== Mus musculus S2bpcox16, Cytochrome c oxidase assembly protein COX16 homolog, mitochondrial ==

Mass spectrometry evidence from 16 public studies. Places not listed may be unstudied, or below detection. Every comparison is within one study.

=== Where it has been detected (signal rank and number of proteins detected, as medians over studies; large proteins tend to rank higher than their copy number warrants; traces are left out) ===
- full-grown oocytes  rank 1000 of 4200 (1 study)
- mini-oocytes  rank 1200 of 6000 (1 study)
- right ventricle  rank 1200 of 4900 (1 study)
- fibroblasts  rank 2400 of 7900 (1 study)
- thoracic aorta  rank 2500 of 7900 (1 study)
- T cells  rank 3100 of 6100 (1 study)
- liver sinusoidal endothelial cells  rank 3200 of 6500 (1 study)
- forepaw  rank 2300 of 3500 (1 study)
- cortical astrocytes  rank 3200 of 6500 (1 study)
- MIN6 cells  rank 3700 of 8300 (1 study)
- N9 microglia  rank 3200 of 6300 (1 study)
- glomerulus  rank 2700 of 4200 (1 study)
- NSC-34 cells  rank 3500 of 6300 (1 study)
- primary myoblasts  rank 3500 of 6000 (1 study)
- LLC cells  rank 3600 of 5500 (1 study)
- gastruloids  rank 3700 of 5500 (1 study)

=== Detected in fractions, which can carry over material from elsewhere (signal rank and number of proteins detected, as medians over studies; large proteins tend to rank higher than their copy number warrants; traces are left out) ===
- brain, mitochondria  rank 560 of 1900 (1 study)

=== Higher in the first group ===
- LPS (24 h) vs untreated, wild type [bone marrow-derived macrophages from mice]: 3.2× (n=3)
- LPS (48 h) vs untreated, wild type [bone marrow-derived macrophages from mice]: 3.2× (n=3)
- 96 h vs 0 h [mouse embryonic stem cell-derived gastruloids]: 1.7× (n=3)

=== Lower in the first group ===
- Tfam knockout vs control [Percoll-purified mitochondria from hearts of mice]: 1.8× (n=2)
- Mterf4 knockout vs control [Percoll-purified mitochondria from hearts of mice]: 2.1× (n=4)